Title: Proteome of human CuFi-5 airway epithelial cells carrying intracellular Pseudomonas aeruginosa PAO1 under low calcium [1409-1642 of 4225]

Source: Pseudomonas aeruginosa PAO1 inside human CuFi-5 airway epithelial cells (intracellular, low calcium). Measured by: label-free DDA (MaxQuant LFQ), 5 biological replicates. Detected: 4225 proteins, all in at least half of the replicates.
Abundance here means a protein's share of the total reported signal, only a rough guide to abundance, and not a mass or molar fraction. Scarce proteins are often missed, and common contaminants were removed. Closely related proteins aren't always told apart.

- RUVBL1 – RuvB-like 1 [Q9Y265] from Homo sapiens  100 ppm
- GAR1 – H/ACA ribonucleoprotein complex subunit 1 [Q9NY12] from Homo sapiens  100 ppm
- SCD – Stearoyl-CoA desaturase [O00767] from Homo sapiens  99 ppm
- PGM1 – Phosphoglucomutase-1 [P36871] from Homo sapiens  99 ppm
- SF3A1 – Splicing factor 3A subunit 1 [Q15459] from Homo sapiens  99 ppm
- aroQ1 – 3-dehydroquinate dehydratase 1 [O30557] from Pseudomonas aeruginosa  99 ppm
- CORO1C – Coronin-1C [Q9ULV4] from Homo sapiens  99 ppm
- CHTOP – Chromatin target of PRMT1 protein [Q9Y3Y2] from Homo sapiens  99 ppm
- gpsA – Glycerol-3-phosphate dehydrogenase [NAD(P)+] [Q9I3A8] from Pseudomonas aeruginosa  99 ppm
- pslB – Alginate biosynthesis protein AlgA [Q9I1N7] from Pseudomonas aeruginosa  99 ppm
- PSAP – Prosaposin [P07602] from Homo sapiens  98 ppm
- MTDH – Protein LYRIC [Q86UE4] from Homo sapiens  98 ppm
- SNRNP200 – U5 small nuclear ribonucleoprotein 200 kDa helicase [O75643] from Homo sapiens  98 ppm
- HNRNPDL – Heterogeneous nuclear ribonucleoprotein D-like [O14979] from Homo sapiens  98 ppm
- PA0354 – Uncharacterized protein [Q9I6D9] from Pseudomonas aeruginosa  98 ppm
- ROMO1 – Reactive oxygen species modulator 1 [P60602] from Homo sapiens  98 ppm
- PA4394 – Small-conductance mechanosensitive channel [Q9HW12] from Pseudomonas aeruginosa  98 ppm
- lolA – Outer-membrane lipoprotein carrier protein [Q9I0M4] from Pseudomonas aeruginosa  98 ppm
- dut – Deoxyuridine 5'-triphosphate nucleotidohydrolase [Q9HTN3] from Pseudomonas aeruginosa  98 ppm
- MRPS17 – Small ribosomal subunit protein uS17m [Q9Y2R5] from Homo sapiens  98 ppm
- PA4558 – Peptidyl-prolyl cis-trans isomerase [Q9HVM6] from Pseudomonas aeruginosa  98 ppm
- PA0434 – TonB-dependent receptor [Q9I683] from Pseudomonas aeruginosa  98 ppm
- hisH1 – Imidazole glycerol phosphate synthase subunit HisH 1 [Q9HU42] from Pseudomonas aeruginosa  98 ppm
- PA1654 – Probable aminotransferase [Q9I371] from Pseudomonas aeruginosa  98 ppm
- PSMD14 – 26S proteasome non-ATPase regulatory subunit 14 [O00487] from Homo sapiens  98 ppm
- SEC22B – Vesicle-trafficking protein SEC22b [O75396] from Homo sapiens  98 ppm
- PYCR1 – Pyrroline-5-carboxylate reductase 1, mitochondrial [P32322] from Homo sapiens  98 ppm
- fmt – Methionyl-tRNA formyltransferase [O85732] from Pseudomonas aeruginosa  98 ppm
- prc – Periplasmic tail-specific protease [Q9HYY3] from Pseudomonas aeruginosa  98 ppm
- ccoP2 – Cbb3-type cytochrome c oxidase subunit [Q9I3G2] from Pseudomonas aeruginosa  97 ppm
- GSN – Gelsolin [P06396] from Homo sapiens  97 ppm
- PA4489 – Alpha-2-macroglobulin homolog [Q9HVT2] from Pseudomonas aeruginosa  97 ppm
- EIF2S3/EIF2S3B – Eukaryotic translation initiation factor 2 subunit 3 [P41091] from Homo sapiens  97 ppm
- ruvA – Holliday junction branch migration complex subunit RuvA [Q51425] from Pseudomonas aeruginosa  97 ppm
- EBNA1BP2 – Probable rRNA-processing protein EBP2 [Q99848] from Homo sapiens  97 ppm
- PA0542 – DUF1090 domain-containing protein [Q9I5Z4] from Pseudomonas aeruginosa  97 ppm
- metY – Homocysteine synthase [Q9HUE4] from Pseudomonas aeruginosa  97 ppm
- PA1550 – FixH family protein [Q9I3G7] from Pseudomonas aeruginosa  97 ppm
- RAB21 – Ras-related protein Rab-21 [Q9UL25] from Homo sapiens  96 ppm
- NDUFS3 – NADH dehydrogenase [ubiquinone] iron-sulfur protein 3, mitochondrial [O75489] from Homo sapiens  96 ppm
- pvdH – L-2,4-diaminobutyrate:2-ketoglutarate 4-aminotransferase, PvdH [Q9I168] from Pseudomonas aeruginosa  96 ppm
- DNAJA1 – DnaJ homolog subfamily A member 1 [P31689] from Homo sapiens  96 ppm
- MYADM – Myeloid-associated differentiation marker [Q96S97] from Homo sapiens  96 ppm
- PA5475 – Acetyltransferase PA5475 [Q9HT95] from Pseudomonas aeruginosa  96 ppm
- tal – Transaldolase [Q9I047] from Pseudomonas aeruginosa  96 ppm
- CCDC47 – PAT complex subunit CCDC47 [Q96A33] from Homo sapiens  96 ppm
- polA – DNA polymerase I [Q9HT80] from Pseudomonas aeruginosa  96 ppm
- AIFM1 – Apoptosis-inducing factor 1, mitochondrial [O95831] from Homo sapiens  96 ppm
- nagZ – Beta-hexosaminidase [Q9HZK0] from Pseudomonas aeruginosa  96 ppm
- DYNC1H1 – Cytoplasmic dynein 1 heavy chain 1 [Q14204] from Homo sapiens  95 ppm
- PA3034 – Probable transcriptional regulator [Q9HZH4] from Pseudomonas aeruginosa  95 ppm
- VAMP8 – Vesicle-associated membrane protein 8 [Q9BV40] from Homo sapiens  95 ppm
- MX1 – Interferon-induced GTP-binding protein Mx1 [P20591] from Homo sapiens  95 ppm
- RANBP1 – Ran-specific GTPase-activating protein [P43487] from Homo sapiens  95 ppm
- PSMD3 – 26S proteasome non-ATPase regulatory subunit 3 [O43242] from Homo sapiens  95 ppm
- PA3021 – Lysozyme inhibitor LprI-like N-terminal domain-containing protein [Q9HZI5] from Pseudomonas aeruginosa  95 ppm
- dnaX – DNA polymerase III subunit gamma/tau [Q9I3I1] from Pseudomonas aeruginosa  95 ppm
- gloA1 – Lactoylglutathione lyase [Q9HY85] from Pseudomonas aeruginosa  95 ppm
- PA0900 – Topoisomerase II [G3XCX8] from Pseudomonas aeruginosa  95 ppm
- clpP2 – ATP-dependent Clp protease proteolytic subunit 2 [Q9HYR9] from Pseudomonas aeruginosa  95 ppm
- UQCRQ – Cytochrome b-c1 complex subunit 8 [O14949] from Homo sapiens  95 ppm
- RUVBL2 – RuvB-like 2 [Q9Y230] from Homo sapiens  95 ppm
- PA3466 – Probable ATP-dependent RNA helicase [Q9HYE0] from Pseudomonas aeruginosa  95 ppm
- BANF1 – Barrier-to-autointegration factor [O75531] from Homo sapiens  95 ppm
- GTPBP4 – GTP-binding protein 4 [Q9BZE4] from Homo sapiens  94 ppm
- CAPN1 – Calpain-1 catalytic subunit [P07384] from Homo sapiens  94 ppm
- TLN1 – Talin-1 [Q9Y490] from Homo sapiens  94 ppm
- PA0126 – Lipoprotein [Q9I706] from Pseudomonas aeruginosa  94 ppm
- def – Peptide deformylase [Q9I7A8] from Pseudomonas aeruginosa  94 ppm
- PA4061 – Thioredoxin [Q9HWW7] from Pseudomonas aeruginosa  94 ppm
- ANGPTL4 – Angiopoietin-related protein 4 [Q9BY76] from Homo sapiens  94 ppm
- PA2G4 – Proliferation-associated protein 2G4 [Q9UQ80] from Homo sapiens  93 ppm
- FDPS – Farnesyl pyrophosphate synthase [P14324] from Homo sapiens  93 ppm
- SRP14 – Signal recognition particle 14 kDa protein [P37108] from Homo sapiens  93 ppm
- NCEH1 – Neutral cholesterol ester hydrolase 1 [Q6PIU2] from Homo sapiens  93 ppm
- chpA – Chemotaxis protein CheA [Q9I696] from Pseudomonas aeruginosa  93 ppm
- SF3B2 – Splicing factor 3B subunit 2 [Q13435] from Homo sapiens  93 ppm
- CERS2 – Ceramide synthase 2 [Q96G23] from Homo sapiens  93 ppm
- UGGT1 – UDP-glucose:glycoprotein glucosyltransferase 1 [Q9NYU2] from Homo sapiens  93 ppm
- DRG1 – Developmentally-regulated GTP-binding protein 1 [Q9Y295] from Homo sapiens  93 ppm
- SNRPG/SNRPGP15 – Small nuclear ribonucleoprotein G [P62308] from Homo sapiens  93 ppm
- MARCKSL1 – MARCKS-related protein [P49006] from Homo sapiens  93 ppm
- TOMM70 – Mitochondrial import receptor subunit TOM70 [O94826] from Homo sapiens  93 ppm
- NPC1 – NPC intracellular cholesterol transporter 1 [O15118] from Homo sapiens  93 ppm
- DNAJA2 – DnaJ homolog subfamily A member 2 [O60884] from Homo sapiens  92 ppm
- ALDH9A1 – 4-trimethylaminobutyraldehyde dehydrogenase [P49189] from Homo sapiens  92 ppm
- RAB18 – Ras-related protein Rab-18 [Q9NP72] from Homo sapiens  92 ppm
- PA5257 – HemY N-terminal domain-containing protein [Q9HTT8] from Pseudomonas aeruginosa  92 ppm
- prpC – Citrate synthase [Q9I5E3] from Pseudomonas aeruginosa  92 ppm
- RBBP7 – Histone-binding protein RBBP7 [Q16576] from Homo sapiens  92 ppm
- LONP1 – Lon protease homolog, mitochondrial [P36776] from Homo sapiens  92 ppm
- ARPC4 – Actin-related protein 2/3 complex subunit 4 [P59998] from Homo sapiens  92 ppm
- PA4872 – Oxaloacetate decarboxylase [Q9HUU1] from Pseudomonas aeruginosa  92 ppm
- lrp – Leucine-responsive regulatory protein [Q9HTP6] from Pseudomonas aeruginosa  92 ppm
- PSMA6 – Proteasome subunit alpha type-6 [P60900] from Homo sapiens  92 ppm
- SRP9 – Signal recognition particle 9 kDa protein [P49458] from Homo sapiens  91 ppm
- parC – DNA topoisomerase 4 subunit A [Q9HUK1] from Pseudomonas aeruginosa  91 ppm
- adhC – S-(hydroxymethyl)glutathione dehydrogenase [Q9HY01] from Pseudomonas aeruginosa  91 ppm
- TAGLN – Transgelin [Q01995] from Homo sapiens  91 ppm
- CSNK2A1/CSNK2A3 – Casein kinase II subunit alpha [P68400] from Homo sapiens  91 ppm
- PA4715 – Probable aminotransferase [Q9HV83] from Pseudomonas aeruginosa  91 ppm
- PA0371 – Insulinase family protein [Q9I6C3] from Pseudomonas aeruginosa  91 ppm
- AGK – Acylglycerol kinase, mitochondrial [Q53H12] from Homo sapiens  91 ppm
- THY1 – Thy-1 membrane glycoprotein [P04216] from Homo sapiens  91 ppm
- kdpB – Potassium-transporting ATPase ATP-binding subunit [P57698] from Pseudomonas aeruginosa  90 ppm
- NUP155 – Nuclear pore complex protein Nup155 [O75694] from Homo sapiens  90 ppm
- MYBBP1A – Myb-binding protein 1A [Q9BQG0] from Homo sapiens  90 ppm
- pgi – Glucose-6-phosphate isomerase [Q9HV67] from Pseudomonas aeruginosa  90 ppm
- PA5414 – Uncharacterized protein [Q9HTF0] from Pseudomonas aeruginosa  90 ppm
- PGAM5 – Serine/threonine-protein phosphatase PGAM5, mitochondrial [Q96HS1] from Homo sapiens  90 ppm
- rpiA – Ribose-5-phosphate isomerase A [Q9I6G1] from Pseudomonas aeruginosa  90 ppm
- EPCAM – Epithelial cell adhesion molecule [P16422] from Homo sapiens  90 ppm
- pta – Phosphate acetyltransferase [Q9I5A5] from Pseudomonas aeruginosa  90 ppm
- pilT – Type IV pilus retractation ATPase PilT [P24559] from Pseudomonas aeruginosa  90 ppm
- ENO2 – Gamma-enolase [P09104] from Homo sapiens  90 ppm
- PA5225 – UPF0149 protein PA5225 [Q9HTW5] from Pseudomonas aeruginosa  90 ppm
- minE – Cell division topological specificity factor [Q9HYZ5] from Pseudomonas aeruginosa  90 ppm
- aruG – Arginine N-succinyltransferase subunit beta [P80358] from Pseudomonas aeruginosa  90 ppm
- cysE – serine O-acetyltransferase [Q9HXI6] from Pseudomonas aeruginosa  90 ppm
- GTF3C1 – General transcription factor 3C polypeptide 1 [Q12789] from Homo sapiens  90 ppm
- PGRMC2 – Membrane-associated progesterone receptor component 2 [O15173] from Homo sapiens  89 ppm
- NOMO2/NOMO3 – BOS complex subunit NOMO2 [Q5JPE7] from Homo sapiens  89 ppm
- RPS28 – Small ribosomal subunit protein eS28 [P62857] from Homo sapiens  89 ppm
- ALDH3A2 – Aldehyde dehydrogenase family 3 member A2 [P51648] from Homo sapiens  89 ppm
- OCIAD1 – OCIA domain-containing protein 1 [Q9NX40] from Homo sapiens  89 ppm
- maeA – NAD-dependent malic enzyme [Q9HYD5] from Pseudomonas aeruginosa  89 ppm
- PA2957 – Probable transcriptional regulator [Q9HZP1] from Pseudomonas aeruginosa  89 ppm
- ERAP2 – Endoplasmic reticulum aminopeptidase 2 [Q6P179] from Homo sapiens  89 ppm
- EEF1B2 – Elongation factor 1-beta [P24534] from Homo sapiens  89 ppm
- PA5004 – Probable glycosyl transferase [Q9HUG1] from Pseudomonas aeruginosa  89 ppm
- USP36 – Ubiquitin carboxyl-terminal hydrolase 36 [Q9P275] from Homo sapiens  89 ppm
- PA2971 – Large ribosomal RNA subunit accumulation protein YceD [Q9HZN3] from Pseudomonas aeruginosa  89 ppm
- NCLN – BOS complex subunit NCLN [Q969V3] from Homo sapiens  88 ppm
- hemC – Porphobilinogen deaminase [Q60169] from Pseudomonas aeruginosa  88 ppm
- WDR1 – WD repeat-containing protein 1 [O75083] from Homo sapiens  88 ppm
- EMD – Emerin [P50402] from Homo sapiens  88 ppm
- thrH – Phosphoserine phosphatase ThrH [Q9I2Y2] from Pseudomonas aeruginosa  88 ppm
- TOR1AIP2 – Torsin-1A-interacting protein 2 [Q8NFQ8] from Homo sapiens  88 ppm
- PA2828 – Glutamate-pyruvate aminotransferase AlaA [Q9I015] from Pseudomonas aeruginosa  88 ppm
- KDELR1 – ER lumen protein-retaining receptor 1 [P24390] from Homo sapiens  88 ppm
- PA2119 – Alcohol dehydrogenase (Zn-dependent) [Q9I1Z6] from Pseudomonas aeruginosa  88 ppm
- PA3004 – S-methyl-5'-thioinosine phosphorylase [Q9HZK1] from Pseudomonas aeruginosa  88 ppm
- PGD – 6-phosphogluconate dehydrogenase, decarboxylating [P52209] from Homo sapiens  88 ppm
- TSFM – Elongation factor Ts, mitochondrial [P43897] from Homo sapiens  88 ppm
- RNPS1 – RNA-binding protein with serine-rich domain 1 [Q15287] from Homo sapiens  88 ppm
- MOGS – Mannosyl-oligosaccharide glucosidase [Q13724] from Homo sapiens  87 ppm
- MT-CO1 – Cytochrome c oxidase subunit 1 [P00395] from Homo sapiens  87 ppm
- TMEM205 – Transmembrane protein 205 [Q6UW68] from Homo sapiens  87 ppm
- estA – Esterase EstA [O33407] from Pseudomonas aeruginosa  87 ppm
- SCAMP1 – Secretory carrier-associated membrane protein 1 [O15126] from Homo sapiens  87 ppm
- zapE – Cell division protein ZapE [Q9HVX7] from Pseudomonas aeruginosa  87 ppm
- SUB1 – Activated RNA polymerase II transcriptional coactivator p15 [P53999] from Homo sapiens  87 ppm
- PA1324 – Carboxypeptidase regulatory-like domain-containing protein [Q9I420] from Pseudomonas aeruginosa  87 ppm
- IDH1 – Isocitrate dehydrogenase [NADP] cytoplasmic [O75874] from Homo sapiens  87 ppm
- PTRH2 – Peptidyl-tRNA hydrolase 2, mitochondrial [Q9Y3E5] from Homo sapiens  87 ppm
- ribA – GTP cyclohydrolase-2 [Q9HWY1] from Pseudomonas aeruginosa  87 ppm
- PPA2 – Inorganic pyrophosphatase 2, mitochondrial [Q9H2U2] from Homo sapiens  87 ppm
- MDH1 – Malate dehydrogenase, cytoplasmic [P40925] from Homo sapiens  87 ppm
- CCT5 – T-complex protein 1 subunit epsilon [P48643] from Homo sapiens  87 ppm
- NDUFA6 – NADH dehydrogenase [ubiquinone] 1 alpha subcomplex subunit 6 [P56556] from Homo sapiens  86 ppm
- M6PR – Cation-dependent mannose-6-phosphate receptor [P20645] from Homo sapiens  86 ppm
- SNRPA1 – U2 small nuclear ribonucleoprotein A' [P09661] from Homo sapiens  86 ppm
- purT – Formate-dependent phosphoribosylglycinamide formyltransferase [Q9HXP3] from Pseudomonas aeruginosa  86 ppm
- clpA – ATP-binding protease component ClpA [Q9I0L8] from Pseudomonas aeruginosa  86 ppm
- ITGAV – Integrin alpha-V [P06756] from Homo sapiens  86 ppm
- LDLR – Low-density lipoprotein receptor [P01130] from Homo sapiens  86 ppm
- GALNT2 – Polypeptide N-acetylgalactosaminyltransferase 2 [Q10471] from Homo sapiens  86 ppm
- TOR1AIP1 – Torsin-1A-interacting protein 1 [Q5JTV8] from Homo sapiens  86 ppm
- LAMC1 – Laminin subunit gamma-1 [P11047] from Homo sapiens  86 ppm
- cmk – Cytidylate kinase [Q9HZ70] from Pseudomonas aeruginosa  86 ppm
- PA2982 – Biopolymer transporter ExbD [Q9HZM2] from Pseudomonas aeruginosa  86 ppm
- pilB – Type IV pilus assembly ATPase PilB [P22608] from Pseudomonas aeruginosa  86 ppm
- EPRS1 – Bifunctional glutamate/proline--tRNA ligase [P07814] from Homo sapiens  86 ppm
- PA1069 – Tetratricopeptide repeat protein [Q9I4Q5] from Pseudomonas aeruginosa  86 ppm
- IPO5 – Importin-5 [O00410] from Homo sapiens  86 ppm
- GSTK1 – Glutathione S-transferase kappa 1 [Q9Y2Q3] from Homo sapiens  86 ppm
- PA1964 – Probable ATP-binding protein YbiT [Q9I2E0] from Pseudomonas aeruginosa  86 ppm
- MGST3 – Glutathione S-transferase 3, mitochondrial [O14880] from Homo sapiens  86 ppm
- CISD2 – CDGSH iron-sulfur domain-containing protein 2 [Q8N5K1] from Homo sapiens  85 ppm
- fleN – Antiactivator FleN [G3XD64] from Pseudomonas aeruginosa  85 ppm
- RAB3A – Ras-related protein Rab-3A [P20336] from Homo sapiens  85 ppm
- PSMC2 – 26S proteasome regulatory subunit 7 [P35998] from Homo sapiens  85 ppm
- mutS – DNA mismatch repair protein MutS [Q9HY08] from Pseudomonas aeruginosa  85 ppm
- CAND1 – Cullin-associated NEDD8-dissociated protein 1 [Q86VP6] from Homo sapiens  85 ppm
- SNRNP70 – U1 small nuclear ribonucleoprotein 70 kDa [P08621] from Homo sapiens  85 ppm
- FAM98B – Protein FAM98B [Q52LJ0] from Homo sapiens  85 ppm
- PSMA7 – Proteasome subunit alpha type-7 [O14818] from Homo sapiens  85 ppm
- PA1689 – Sulfatase N-terminal domain-containing protein [Q9I338] from Pseudomonas aeruginosa  85 ppm
- ahpF – Alkyl hydroperoxide reductase subunit F [Q9I6Z2] from Pseudomonas aeruginosa  85 ppm
- PA5153 – Amino acid (Lysine/arginine/ornithine/histidine/octopine) ABC transporter periplasmic binding protein [Q9HU31] from Pseudomonas aeruginosa  85 ppm
- MAGT1 – Dolichyl-diphosphooligosaccharide--protein glycosyltransferase subunit MAGT1 [Q9H0U3] from Homo sapiens  85 ppm
- GPX8 – Probable glutathione peroxidase 8 [Q8TED1] from Homo sapiens  85 ppm
- FKBP1A – Peptidyl-prolyl cis-trans isomerase FKBP1A [P62942] from Homo sapiens  85 ppm
- PA1833 – Probable oxidoreductase [Q9I2R2] from Pseudomonas aeruginosa  85 ppm
- PA3675 – DUF4197 domain-containing protein [Q9HXW5] from Pseudomonas aeruginosa  85 ppm
- PA3967 – Globin domain-containing protein [Q9HX49] from Pseudomonas aeruginosa  85 ppm
- DDX18 – ATP-dependent RNA helicase DDX18 [Q9NVP1] from Homo sapiens  84 ppm
- MMAB – Corrinoid adenosyltransferase MMAB [Q96EY8] from Homo sapiens  84 ppm
- POFUT1 – GDP-fucose protein O-fucosyltransferase 1 [Q9H488] from Homo sapiens  84 ppm
- P4HA1 – Prolyl 4-hydroxylase subunit alpha-1 [P13674] from Homo sapiens  84 ppm
- CHD4 – Chromodomain-helicase-DNA-binding protein 4 [Q14839] from Homo sapiens  84 ppm
- PA1520 – Probable transcriptional regulator [Q9I3J3] from Pseudomonas aeruginosa  84 ppm
- PA2900 – Probable outer membrane protein [Q9HZU7] from Pseudomonas aeruginosa  84 ppm
- NDUFV2 – NADH dehydrogenase [ubiquinone] flavoprotein 2, mitochondrial [P19404] from Homo sapiens  84 ppm
- PSMC1 – 26S proteasome regulatory subunit 4 [P62191] from Homo sapiens  84 ppm
- metN2 – Methionine import ATP-binding protein MetN 2 [Q9HT70] from Pseudomonas aeruginosa  84 ppm
- PA2823 – Uncharacterized protein [Q9I020] from Pseudomonas aeruginosa  84 ppm
- CBR1 – Carbonyl reductase [NADPH] 1 [P16152] from Homo sapiens  84 ppm
- PA2321 – Gluconokinase [G3XD53] from Pseudomonas aeruginosa  84 ppm
- PA1748 – Probable enoyl-CoA hydratase/isomerase [Q9I2Y9] from Pseudomonas aeruginosa  84 ppm
- TAPBP – Tapasin [O15533] from Homo sapiens  84 ppm
- PSMD6 – 26S proteasome non-ATPase regulatory subunit 6 [Q15008] from Homo sapiens  84 ppm
- SEPTIN2 – Septin-2 [Q15019] from Homo sapiens  84 ppm
- pvdL – PvdL [Q9I157] from Pseudomonas aeruginosa  84 ppm
- PSMC3 – 26S proteasome regulatory subunit 6A [R4GNH3] from Homo sapiens  84 ppm
- CSTB – Cystatin-B [P04080] from Homo sapiens  83 ppm
- PA5346 – HDOD domain-containing protein [Q9HTL2] from Pseudomonas aeruginosa  83 ppm
- NOP2 – 28S rRNA (cytosine(4447)-C(5))-methyltransferase [P46087] from Homo sapiens  83 ppm
- parE – DNA topoisomerase 4 subunit B [Q9HUJ8] from Pseudomonas aeruginosa  83 ppm
- RAB35 – Ras-related protein Rab-35 [Q15286] from Homo sapiens  83 ppm
- ccoN2 – cytochrome-c oxidase [Q9I3G0] from Pseudomonas aeruginosa  83 ppm
- PA4963 – ABC-type transport auxiliary lipoprotein component domain-containing protein [Q9HUK2] from Pseudomonas aeruginosa  83 ppm
- PA5438 – Probable transcriptional regulator [Q9HTC8] from Pseudomonas aeruginosa  83 ppm
- proB – Glutamate 5-kinase [Q9HVL9] from Pseudomonas aeruginosa  83 ppm
- HDAC2 – Histone deacetylase 2 [Q92769] from Homo sapiens  83 ppm
- MRPL11 – Large ribosomal subunit protein uL11m [Q9Y3B7] from Homo sapiens  83 ppm
- GCSH – Glycine cleavage system H protein, mitochondrial [P23434] from Homo sapiens  83 ppm
- LIPA – Lysosomal acid lipase/cholesteryl ester hydrolase [P38571] from Homo sapiens  83 ppm
- NDUFV1 – NADH dehydrogenase [ubiquinone] flavoprotein 1, mitochondrial [P49821] from Homo sapiens  83 ppm
- TXNDC12 – Thioredoxin domain-containing protein 12 [O95881] from Homo sapiens  82 ppm
- PA0588 – PrkA AAA domain-containing protein [Q9I5U9] from Pseudomonas aeruginosa  82 ppm
- PRDX2 – Peroxiredoxin-2 [P32119] from Homo sapiens  82 ppm
- ftsZ – Cell division protein FtsZ [P47204] from Pseudomonas aeruginosa  82 ppm
- CYB5R1 – NADH-cytochrome b5 reductase 1 [Q9UHQ9] from Homo sapiens  82 ppm